**XP_020940420.1 S-phase kinase-associated protein 1 in Sus scrofa**

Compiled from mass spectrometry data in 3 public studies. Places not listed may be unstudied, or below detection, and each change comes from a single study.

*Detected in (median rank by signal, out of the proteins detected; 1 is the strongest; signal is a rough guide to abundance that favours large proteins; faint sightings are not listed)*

* muscle satellite cells — rank 1000 of 2700 (1 study)
* skeletal muscle (upper arm) — rank 830 of 1600 (1 study)
* skeletal muscle (thigh) — rank 900 of 1700 (1 study)
* heart — rank 950 of 1700 (1 study)
* skeletal muscle — rank 970 of 1800 (2 studies, 940 to 1000)